**26S proteasome regulatory subunit-like protein (CTHT_0016490) in Chaetomium thermophilum**

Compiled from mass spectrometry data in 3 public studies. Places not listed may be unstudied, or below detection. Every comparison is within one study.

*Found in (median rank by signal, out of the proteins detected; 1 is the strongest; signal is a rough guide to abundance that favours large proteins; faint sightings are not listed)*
mycelium  no. 920 of 3700 (1 study)
cultured cells  no. 1100 of 5000 (1 study)

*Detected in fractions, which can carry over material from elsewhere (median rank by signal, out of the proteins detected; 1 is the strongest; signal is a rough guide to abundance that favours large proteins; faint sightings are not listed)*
cultured cells, high-molecular-weight SEC fractions  no. 180 of 3000 (1 study)